EGK_06080 (Reticulon), Macaca mulatta

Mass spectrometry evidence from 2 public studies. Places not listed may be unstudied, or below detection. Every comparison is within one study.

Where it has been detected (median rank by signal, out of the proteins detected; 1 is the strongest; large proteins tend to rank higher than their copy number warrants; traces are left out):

• supramarginal gyrus [#300 of 6200 (1 study)]
• frontal pole [#310 of 6000 (1 study)]
• hippocampus [#320 of 5800 (1 study)]
• superior temporal gyrus [#340 of 6000 (1 study)]

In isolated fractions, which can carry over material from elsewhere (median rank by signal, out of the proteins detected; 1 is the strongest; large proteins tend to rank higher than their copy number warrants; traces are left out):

• prefrontal cortex, heat-stable fraction [#140 of 1200 (1 study)]